Pycard, Apoptosis-associated speck-like protein containing a CARD, Mus musculus [Q9EPB4]

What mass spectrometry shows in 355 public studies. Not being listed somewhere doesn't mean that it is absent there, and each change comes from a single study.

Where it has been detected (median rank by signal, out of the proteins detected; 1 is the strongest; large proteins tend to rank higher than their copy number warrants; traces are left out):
- peritoneal macrophages | no. 200 of 6800 (1 study)
- ileum | no. 170 of 1600 (3 studies, 150 to 440)
- spleen T cells | no. 250 of 3300 (1 study)
- microglia | no. 360 of 6000 (9 studies, middle half 300 to 720)
- peritoneal exudate cells | no. 320 of 4700 (1 study)
- AML cells | no. 380 of 5600 (1 study)
- intestinal organoids | no. 350 of 4600 (3 studies, 290 to 920)
- preosteoclasts | no. 400 of 5600 (1 study)
- ileum (Mus musculus with Schistosoma mansoni) | no. 180 of 1100 (1 study)
- saliva | no. 280 of 2700 (1 study)
- intestinal dendritic cells | no. 130 of 580 (1 study)
- natural killer cells | no. 370 of 4600 (2 studies, 240 to 500)
- Hoxb8-derived neutrophils | no. 340 of 3900 (1 study)
- cortical GFP-negative cells | no. 370 of 3900 (2 studies, 340 to 410)
- spinal cord macrophages | no. 550 of 8400 (1 study)
- CD4+ T cells | no. 480 of 6100 (9 studies, middle half 470 to 1200)
- thymus | no. 550 of 7800 (3 studies, 470 to 690)
- Hoxb8-derived macrophages | no. 450 of 5100 (2 studies, 410 to 480)
- jejunum | no. 430 of 4500 (4 studies, 210 to 860)
- paw skin | no. 570 of 6900 (2 studies, 380 to 770)
- colon crypt stem cells | no. 290 of 1600 (1 study)
- Hoxb8 progenitor cells | no. 500 of 4800 (1 study)
- colon absorptive progenitor cells | no. 300 of 1600 (1 study)
- cultured microglia | no. 650 of 7000 (1 study)
- intestinal epithelial cells | no. 670 of 7300 (1 study)
- colon | no. 450 of 3300 (12 studies, middle half 280 to 640)
- distal colon | no. 630 of 6000 (1 study)
- proximal colon | no. 630 of 5900 (1 study)
- bone marrow monocytes | no. 530 of 4100 (1 study)
- blood progenitor cells | no. 760 of 8300 (1 study)
- cecum | no. 570 of 4200 (1 study)
- naive CD4+ T cells | no. 480 of 3100 (3 studies, 210 to 1200)
- alveolar macrophages | no. 560 of 4000 (1 study)
- splenic CD4+ T cells | no. 370 of 1700 (1 study)
- colonic mucus | no. 360 of 1500 (1 study)
- femur | no. 730 of 6200 (1 study)
- colon enterocytes | no. 370 of 1500 (1 study)
- lung neutrophils | no. 600 of 4000 (2 studies, 340 to 860)
- fetal liver HSPCs | no. 580 of 3800 (1 study)
- bone marrow-derived macrophages | no. 570 of 3600 (13 studies, middle half 380 to 1200)
- pelvis | no. 770 of 6100 (1 study)
- forearm bone | no. 790 of 6400 (1 study)
- small intestine | no. 770 of 6000 (2 studies, 320 to 1200)
- intestine | no. 770 of 6000 (4 studies, 140 to 1900)
- bone marrow neutrophils | no. 630 of 3700 (4 studies, 400 to 910)
- spleen | no. 780 of 5700 (12 studies, middle half 630 to 1000)
- macrophages | no. 780 of 5500 (2 studies, 590 to 980)
- submandibular gland | no. 700 of 3900 (1 study)
- forepaw | no. 670 of 3500 (1 study)
- mast cells | no. 930 of 6600 (1 study)
- immortalized bone marrow-derived macrophages | no. 760 of 4400 (5 studies, 270 to 910)
- colon epithelial cells | no. 870 of 5800 (4 studies, 610 to 1700)
- splenic red pulp macrophages | no. 920 of 6400 (1 study)
- small intestine epithelium | no. 780 of 4200 (2 studies, 400 to 1200)
- CD8+ T cells | no. 980 of 6600 (13 studies, middle half 700 to 1900)
- activated splenocytes | no. 870 of 5000 (1 study)
- pluripotent stem cells | no. 1000 of 7000 (1 study)
- activated T cells | no. 580 of 2300 (1 study)
- bone marrow-derived dendritic cells | no. 660 of 2900 (2 studies, 220 to 1100)
- Paneth cells | no. 850 of 4600 (1 study)
- gonadal white adipocytes | no. 1100 of 7600 (1 study)
- peritoneal mast cells | no. 910 of 4700 (1 study)
- colon secretory progenitor cells | no. 450 of 1100 (1 study)
- trachea | no. 480 of 1300 (1 study)
- cytotoxic T cells | no. 1100 of 6600 (5 studies, 1000 to 1300)
- calvaria | no. 940 of 4600 (1 study)
- back skin | no. 840 of 3600 (1 study)
- T cells | no. 1000 of 5100 (4 studies, 440 to 3000)
- bone marrow pro/pre-B cells | no. 930 of 4200 (1 study)
- immortalized macrophages | no. 860 of 3400 (2 studies, 720 to 1000)
- cortical thymic epithelial cells | no. 800 of 2900 (1 study)
- synovial fluid | no. 660 of 2000 (1 study)
- γδT17 cells | no. 1200 of 6100 (1 study)
- preMegE bone marrow progenitors | no. 980 of 4200 (1 study)
- sublingual gland | no. 980 of 3900 (1 study)
- colon epithelium (Mus musculus with Citrobacter rodentium) | no. 1300 of 6300 (1 study)
- hematopoietic progenitor cells | no. 1300 of 6600 (1 study)
- marginal zone B cells | no. 1100 of 4900 (1 study)
- splenic marginal zone B cells | no. 1100 of 4900 (1 study)
- bone marrow-derived macrophages (Mus musculus with Mycobacterium avium) | no. 770 of 2100 (1 study)
- inhibitory forebrain neurons | no. 1000 of 3800 (1 study)
- bone marrow stromal cells | no. 480 of 800 (1 study)
- stomach | no. 1500 of 7700 (3 studies, 1100 to 3900)
- naive CD8+ T cells | no. 1200 of 4700 (2 studies, 950 to 1400)
- pancreas | no. 1400 of 7000 (3 studies, 1100 to 1600)
- B16 cells | no. 1300 of 5600 (1 study)
- lacrimal gland | no. 680 of 1500 (1 study)
- bone marrow | no. 930 of 2600 (3 studies, 670 to 940)
- activated B cells | no. 1600 of 7800 (2 studies)
- blastocyst | no. 1200 of 4300 (2 studies, 970 to 1400)
- preCFU-E bone marrow progenitors | no. 1200 of 4400 (1 study)
- Th2 cells | no. 1600 of 7200 (2 studies, 1100 to 2000)
- Paneth cells (Mus musculus with Salmonella enterica) | no. 1300 of 4600 (1 study)
- spleen B cells | no. 1500 of 5900 (2 studies, 760 to 2100)
- B cells | no. 1500 of 6000 (3 studies, 1500 to 2000)
- T-cell blasts | no. 1200 of 4100 (1 study)
- monocytic MDSCs | no. 840 of 1900 (1 study)
- lymph node T cells | no. 1600 of 7000 (1 study)
- skin | no. 1000 of 2600 (4 studies, 460 to 1400)
- J774A.1 cells | no. 1600 of 5900 (1 study)
- intestinal crypts | no. 1300 of 4100 (1 study)
- osteoclasts | no. 1200 of 3400 (1 study)
- hematopoietic stem cells | no. 1500 of 5100 (2 studies, 250 to 2700)
- blood plasma | no. 930 of 1900 (2 studies, 790 to 1100)
- reticulocytes | no. 960 of 1900 (1 study)
- colon (Mus musculus with Citrobacter rodentium) | no. 1500 of 4700 (1 study)
- diaphragm | no. 1800 of 6100 (1 study)
- urine | no. 1000 of 2000 (1 study)
- lung | no. 1700 of 5800 (15 studies, middle half 1500 to 2800)
- activated CD4+ T cells | no. 1600 of 4600 (2 studies, 1400 to 1700)
- neuroblastoma tumor | no. 2200 of 8200 (2 studies, 1700 to 2600)
- bone marrow-derived dendritic cells (Mus musculus with Murine coronavirus) | no. 1200 of 2600 (1 study)
- Th17 cells | no. 1600 of 4600 (2 studies, 610 to 2700)
- gastruloids | no. 1700 of 5000 (1 study)
- epididymal white adipose tissue | no. 1900 of 5500 (4 studies, 1400 to 2500)
- pericytes | no. 1800 of 5000 (1 study)
- LSK hematopoietic stem and progenitor cells | no. 1000 of 1500 (1 study)
- IMG microglial cells | no. 2300 of 7700 (2 studies, 1200 to 3400)
- pancreatic ductal adenocarcinoma xenograft (Homo sapiens with Mus musculus) | no. 1400 of 2800 (1 study)
- embryonic stem cells | no. 1900 of 4900 (22 studies, middle half 1300 to 2300)
- induced regulatory T cells | no. 1600 of 3800 (1 study)
- N9 microglia | no. 2100 of 6300 (1 study)
- cortex | no. 2200 of 6700 (1 study)
- leukemia stem cells | no. 2100 of 6100 (2 studies, 2100 to 2200)
- heart | no. 1800 of 4600 (18 studies, middle half 1400 to 2100)
- skeletal muscle | no. 2200 of 6500 (3 studies, 1600 to 2800)
- abscess interface (Mus musculus with Staphylococcus aureus) | no. 1300 of 2200 (1 study)
- subcutaneous white adipose tissue | no. 2300 of 6900 (2 studies, 1500 to 3100)
- blood myeloid cells | no. 2300 of 6000 (1 study)
- large intestine | no. 2600 of 7300 (1 study)
- spermatogonia | no. 2400 of 5900 (2 studies, 1500 to 3200)
- left atrium | no. 2300 of 5500 (1 study)
- lung tumor | no. 2300 of 5000 (2 studies, 1400 to 3100)
- blood basophils | no. 1900 of 3700 (1 study)
- kidney | no. 2500 of 6200 (14 studies, middle half 2000 to 3500)
- CGR8 cells | no. 2500 of 6000 (1 study)
- right atrium | no. 2400 of 5500 (1 study)
- mammary xenograft tumor (Homo sapiens with Mus musculus) | no. 3000 of 8100 (1 study)
- lineage-negative bone marrow cells | no. 2100 of 4000 (1 study)
- heart infarct border zone | no. 1800 of 2900 (1 study)
- testis | no. 2900 of 7200 (5 studies, 2200 to 5800)
- liver sinusoidal endothelial cells | no. 2800 of 6500 (1 study)
- heart left ventricle | no. 2300 of 4200 (3 studies, 1700 to 2700)
- right ventricle | no. 2500 of 4900 (3 studies, 2000 to 2500)
- Hoxb8-FL cells | no. 1800 of 2600 (1 study)
- liver-recruited macrophages | no. 2400 of 4600 (1 study)
- left ventricle | no. 2500 of 4900 (4 studies, 2000 to 2800)
- hippocampus | no. 3000 of 6800 (3 studies, 2000 to 4300)
- glomerulus | no. 2700 of 5100 (2 studies, 2100 to 3300)
- aorta | no. 2700 of 4800 (1 study)
- forebrain | no. 3500 of 7600 (1 study)
- muscle | no. 2400 of 3500 (1 study)
- pancreatic islets | no. 3200 of 5700 (4 studies, 1400 to 3800)
- brain endothelial cells | no. 3200 of 5500 (1 study)
- ovary | no. 3600 of 6900 (2 studies, 3300 to 3900)
- nucleus accumbens | no. 3200 of 5400 (1 study)
- gastric epithelial cells | no. 3000 of 4400 (1 study)
- bone marrow inflammatory monocytes | no. 3700 of 6700 (1 study)
- cardiac outflow tract | no. 3600 of 6200 (1 study)
- liver | no. 3700 of 6400 (21 studies, middle half 2900 to 4200)
- prefrontal cortex | no. 3600 of 5500 (2 studies, 3000 to 4100)
- embryo head | no. 4100 of 7400 (1 study)
- adipose tissue | no. 3900 of 6500 (1 study)
- cerebral cortex | no. 4400 of 7700 (2 studies, 3100 to 5700)
- sciatic nerve | no. 4200 of 7000 (3 studies, 2500 to 4700)
- visceral adipose tissue | no. 4800 of 8700 (1 study)
- brain | no. 4300 of 6900 (3 studies, 2400 to 5100)
- B16-F10 cells | no. 5100 of 7400 (1 study)
- thalamus | no. 5600 of 8800 (1 study)
- subcutaneous adipose tissue | no. 6000 of 8700 (1 study)

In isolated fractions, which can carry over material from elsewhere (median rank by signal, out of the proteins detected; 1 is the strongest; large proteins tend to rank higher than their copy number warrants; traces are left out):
- dental epithelium, nucleus | no. 210 of 2000 (1 study)
- bone marrow, cytoplasm | no. 430 of 7300 (1 study)
- gonadal white adipocytes, culture medium | no. 480 of 6900 (1 study)
- blood serum, VLDL | no. 220 of 960 (1 study)
- bone marrow-derived macrophages, culture medium | no. 360 of 1200 (1 study)
- embryonic stem cells, nucleus | no. 670 of 4200 (1 study)
- bone marrow neutrophils, neutrophil extracellular traps | no. 810 of 4600 (1 study)
- brain microvessels, microvascular fragments | no. 1200 of 9100 (1 study)
- intestinal organoids, mitochondria | no. 770 of 2700 (1 study)
- bone marrow neutrophils, neutrophil extracellular traps (Mus musculus with SFTS virus) | no. 1100 of 4200 (1 study)
- bone marrow, membranes | no. 1600 of 8500 (1 study)

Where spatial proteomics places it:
- cytosol | E14TG2a cells
- cytoplasm | liver

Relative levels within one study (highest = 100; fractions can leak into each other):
- thymus 100, spleen 48, lung 17
- microglia 100, cultured microglia 39
- kidney 100, liver 33, brain 32
- small intestine 100, large intestine 43, stomach 22, bone marrow 15, down to lung 7
- paw skin 100, sciatic nerve 5, dorsal spinal cord 3, dorsal root ganglion 2

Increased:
- trametinib plus nintedanib (3 days) vs untreated, in secreted proteins in concentrated culture supernatant of mouse 9091 pancreatic cancer cells: 3.6× (n=3)
- trametinib plus nintedanib (7 days) vs untreated, in secreted proteins in concentrated culture supernatant of mouse 9091 pancreatic cancer cells: 3.2× (n=3)
- high-fat diet vs normal chow diet, in aorta arch of adult male Ldlr-/- mice: 1.9× (n=5)
- blastocyst vs full-grown oocyte, in blastocysts from C57BL/6J female x PWK/PhJ male mice, cultured in vitro from 8-cell embryos vs full-grown oocytes of C57BL/6J female mice: quantified only in Blastocyst (n=2)
- LPS vs vehicle, in brains of adult mice: 1.9× (n=5)
- PD184352 (2 uM) vs no inhibitor, both GP33-stimulated for 24 h, in CD8 T cells sorted from lymph nodes of P14 TCR-transgenic mice after in vitro peptide stimulation: 1.5× (n=3)
- lysolecithin lesion at 7 dpi vs no injection, in corpus callosum of mice: quantified only in 7 dpi (n=4)
- lysolecithin lesion at 14 dpi vs no injection, in corpus callosum of mice: quantified only in 14 dpi (n=5)
- day 3 vs day 0 of reprogramming, wild-type, in mouse embryonic fibroblasts and early iPSC colonies during reprogramming with Yamanaka factors: quantified only in WT day 3 (n=3)
- mTOR inhibitor (48 h) vs untreated, in mouse E14 embryonic stem cells: 1.6× (n=3)
- 8 weeks high-fat diet vs 8 weeks regular chow, in epididymal visceral white adipose tissue of mice: quantified only in HFD 8 wk (n=5)
- 4 weeks high-fat diet then 4 weeks chow vs 8 weeks regular chow, in epididymal visceral white adipose tissue of mice: quantified only in HFD then chow (n=5)
- medium from Atg7 knockout adipocytes vs medium from wild type adipocytes, both on high-fat diet, in medium conditioned for 24 h by gonadal white adipose tissue adipocytes from high-fat-diet-fed mice: 2.2× (n=4)
- Tg-SwDI vs wild type, both placebo treated, in hippocampus of female mice: 1.8× (n=4)
- day 4 neutrophils vs day 0 progenitors, control cells, in neutrophils differentiated from mouse Hoxb8 cells for 4 days vs mouse Hoxb8 cell-derived progenitors, before differentiation: 1.8× (n=3)
- differentiated enterocyte-like state (Wnt inhibition with IWP-2) vs crypt-like state (Wnt stimulation with CHIR99021), in mini-gut organoids grown from mouse Lgr5+ intestinal stem cells in Matrigel: 3.4× (n=3)
- differentiated enterocyte-like state (Wnt inhibition with IWP-2) vs crypt-like state (Wnt stimulation with CHIR99021), in culture medium of mini-gut organoids grown from mouse Lgr5+ intestinal stem cells: 2.6× (n=2)
- differentiated (Wnt inhibition, IWP-2) vs crypt-like (Wnt stimulation, CHIR99021), in mini-gut organoids grown in Matrigel from mouse Lgr5+ intestinal stem cells: 3.4× (n=3)
- liver-specific Uox knockout vs control, in kidney of mice with hepatocyte-specific Uox deletion and control mice: 1.6× (n=6)
- CDAHFD vs regular chow, in liver of mice: 1.8× (n=6)
- CCl4 vs olive oil control, in liver of male C57BL/6 mice: 1.5× (n=3)
- hepatocyte Tsc1 knockout with RagA GTP vs wild type, in livers of adult female mice after 24 h fasting: 1.7× (n=4)
- advanced NASH (fibrotic) vs normal, in liver of mice: 2.2× (n=8)
- hepatocyte-specific Atg7 knockout vs control, in cytoplasmic fraction of livers from 3-month-old C57BL/6 mice: 3×
- C26 tumour-bearing cachexia vs PBS control, both vehicle-treated, in liver of adult male CD2F1 mice: 2.6× (n=4)
- fast food-mimicking diet vs low-fat diet, both at 22 °C for 24 weeks, in liver of adult male mice: 2.1× (n=6)
- bleomycin-induced fibrosis at day 28 vs healthy day 0, in lung tissue of mice: 1.6× (n=4)
- bleomycin vs saline, in Vcan heterozygous mice, in lung tissue of mice: 2.6× (n=3)
- bleomycin (21 days) vs PBS, in wild type, in lung of adult C57BL/6J mice: 1.5× (n=3)
- Tmed6 knockdown vs control, in mouse MIN6 pancreatic beta-cells: 1.9× (n=4)
- rd10 (vehicle-treated) vs normal C57BL/6J, in neural retina of mice at postnatal day 18: 1.8× (n=4)
- Mettl9 knockout vs wild type, in neural stem cells differentiated in culture from mouse E14 embryonic stem cells: 6.8× (n=3)
- Pkp2 conditional knockout vs control, in right ventricle of mice: 1.4× (n=5)
- spared nerve injury vs sham surgery, 14 days after, in sciatic nerve of 4-week-old male mice: 1.9× (n=6)
- 4 weeks vs 1 week of age, in spleen of C57BL/6J mice: 1.9× (n=10)
- NHWD870 (4 mg/kg, 3 weeks) vs untreated, in testis of six-week-old male C57 mice: 1.5× (n=3)
- proximal tubule megalin deletion vs Cre-negative control, before cardiac arrest and CPR, in 24 h urine collections from adult LRP2(fl/fl);apoE-Cre mice: 7.8× (n=2)
- high-fat diet vs control diet, in visceral white adipose tissue of adult male C57BL/6 mice: 2.8× (n=6)

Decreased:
- activated vs naive, in primary B cells from mouse lymph nodes: 1.5× (n=3)
- LPS and IL-4 (24 h) vs naive, in CD19+ B cells sorted from lymph nodes of adult C57BL/6 mice: 1.9× (n=3)
- anti-CD40 + IL-4 (40 h) vs naive, in B cells purified from lymph nodes of adult C57BL/6 mice: 1.7× (n=3)
- leukemia with heterozygous mutant IL7R vs control pro/pre-B cells, in sorted CD45-intermediate B220-intermediate IgM-negative pro- and pre-B cell precursors from bone marrow of mice: 4.2× (n=3)
- leukemia with homozygous mutant IL7R vs control pro/pre-B cells, in sorted CD45-intermediate B220-intermediate IgM-negative pro- and pre-B cell precursors from bone marrow of mice: 3.8× (n=3)
- CD3/CD28 activation for 24 h vs non-stimulated, empty vector, in primary CD4+ T cells from mice transduced with an empty vector: 2.5× (n=4)
- CD3/CD28 activation for 48 h vs non-stimulated, empty vector, in primary CD4+ T cells from mice transduced with an empty vector: 3.1× (n=4)
- CD3/CD28 stimulation for 48 h vs not stimulated, Foxk1 knockout, in CD8+ T cells from wild-type mice: 4× (n=4)
- wild-type C. rodentium-attached cells (6 dpi) vs uninfected, in EpCAM+ colonic epithelial cells sorted from distal colon of C57BL/6 mice: 1.9× (n=3)
- CRM12 C. rodentium-attached cells (6 dpi) vs uninfected, in EpCAM+ colonic epithelial cells sorted from distal colon of C57BL/6 mice: 2.1× (n=3)
- C. rodentium-attached vs non-attached cells, wild-type infection at 6 dpi, in EpCAM+ colonic epithelial cells sorted from distal colon of C57BL/6 mice: 2.1× (n=3)
- C. rodentium-attached vs non-attached cells, CRM12 infection at 6 dpi, in EpCAM+ colonic epithelial cells sorted from distal colon of C57BL/6 mice: 2.2× (n=3)
- CYLD-deficient vs wild-type, day 3 of reprogramming, in mouse embryonic fibroblasts and early iPSC colonies during reprogramming with Yamanaka factors: 3.7× (n=3)
- CYLD-deficient vs wild-type, day 4 of reprogramming, in mouse embryonic fibroblasts and early iPSC colonies during reprogramming with Yamanaka factors: 6.3× (n=3)
- 48 h of epiblast-like cell induction vs untreated, in mouse embryonic stem cells (E14TG2a) differentiated towards epiblast-like cells: 1.5× (n=4)
- 72 h of epiblast-like cell induction vs untreated, in mouse embryonic stem cells (E14TG2a) differentiated towards epiblast-like cells: 1.7× (n=4)
- serum/LIF steady state vs 2iL ground state, in mouse E14Tg2a embryonic stem cells: 1.6× (n=3)
- 2iL to serum/LIF for 1 day vs 2iL, in mouse E14Tg2a embryonic stem cells: 1.6× (n=3)
- 2iL to serum/LIF for 7 days vs 2iL, in mouse E14Tg2a embryonic stem cells: 1.6× (n=3)
- epiblast-like cells (48 h differentiation) vs naive embryonic stem cells, both wild type, in epiblast-like cells differentiated for 48 h from mouse J1 embryonic stem cells vs naive mouse J1 embryonic stem cells cultured in 2i/LIF: 2× (n=3)
- 48 h vs 0 h, in mouse embryonic stem cell-derived gastruloids: 1.5× (n=3)
- 72 h vs 0 h, in mouse embryonic stem cell-derived gastruloids: 1.7× (n=3)
- 96 h vs 0 h, in mouse embryonic stem cell-derived gastruloids: 2.4× (n=3)
- 120 h vs 0 h, in mouse embryonic stem cell-derived gastruloids: 7× (n=3)
- cardiac-specific Cox10 knockout vs wild type, in heart of young mice: 1.5× (n=5)
- transfected Kdo2-lipid A (1 ng/mL, 24 h) vs untreated, in immortalized bone-marrow-derived macrophages from mice: 1.5× (n=3)
- LPS (6 h) vs untreated, in immortalized mouse macrophages (wild type): 2× (n=3)
- LPS (24 h) vs untreated, in immortalized mouse macrophages (wild type): 1.6× (n=3)
- LPS (24 h) vs untreated, in MARCKS knockout cells, in immortalized mouse macrophages with CRISPR MARCKS knockout: 1.9× (n=3)
- Mycobacterium tuberculosis infection (MOI 5, 24 h) vs uninfected, in J774.2 mouse macrophage cells: 2× (n=3)
- high-fat diet and L-NAME vs standard chow diet, in left ventricle of adult mice: 1.6× (n=5)
- high-fat diet, L-NAME and chronic hypoxia vs standard chow diet, in left ventricle of adult mice: 1.5× (n=5)
- 24 h activation with anti-CD3/CD28 vs resting, young mice, in naive CD4+ T cells purified from spleens of mice: 2× (n=3)
- siRNA knockdown vs negative control siRNA, in cultured NG2-positive pericytes from mouse skin: 1.7× (n=3)
- 24 h 2D culture of primary hepatocytes vs whole liver, in primary hepatocytes isolated from liver of adult male C57BL/6NTac mice and 2D-cultured vs liver of adult male C57BL/6NTac mice: quantified only in Liver (n=8)
- Ube2h conditional knockout (Vav1-Cre) vs wild type, in sorted blood reticulocytes of mice: 1.4× (n=3)
- Maea conditional knockout (Vav1-Cre) vs wild type, in sorted blood reticulocytes of mice: 1.4× (n=2)
- cold (5 °C) vs thermoneutral (30 °C), 3 weeks, in subcutaneous white adipose tissue of male C57BL/6J mice: 1.8× (n=5)
- Stat3 S727 mutant vs wild type, in in vitro differentiated Th17 T cells from mouse: 1.6× (n=4)

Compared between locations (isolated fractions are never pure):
- secretory progenitors and deep crypt secretory cells vs stem cells, in Mus musculus: 1.9× lower (n=3)
- GFP-positive interneurons vs GFP-negative cells, both from sham mice, in Mus musculus: 23× lower (n=6)
- kidney vs brain, in Mus musculus: 3.1× higher (n=2)
- kidney vs liver, ZT7, in Mus musculus nuclear extract: 9.9× higher (n=3)
- left atrium vs left ventricle, in heart tissue of mice: 1.7× higher (n=3)
- lung vs kidney, in Mus musculus: quantified only in lung (n=3)
- lung vs liver, ZT7, in Mus musculus nuclear extract: 18× higher (n=3)
- sorted mast cells vs total peritoneal exudate cells, in Mus musculus: 2.9× lower (n=6)
- TIS vs parental cell lysate, in Mus musculus T-cell blasts: 2.5× lower (n=3)
- exosomes vs parental cell lysate, in Mus musculus T-cell blasts: 5.8× lower (n=3)
- TIS vs parental cell lysate, in Mus musculus T-cell blasts: 6.9× lower (n=3)
- thymus vs spleen, in Mus musculus: 1.8× higher (n=3)

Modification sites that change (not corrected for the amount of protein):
- S193 phosphorylation (Q9EPB4): 24 h of epiblast-like cell induction vs untreated, in mouse embryonic stem cells (E14TG2a) differentiated towards epiblast-like cells: 4× lower (n=4)
- S193 phosphorylation (Q9EPB4): 72 h of epiblast-like cell induction vs untreated, in mouse embryonic stem cells (E14TG2a) differentiated towards epiblast-like cells: 4× lower (n=4)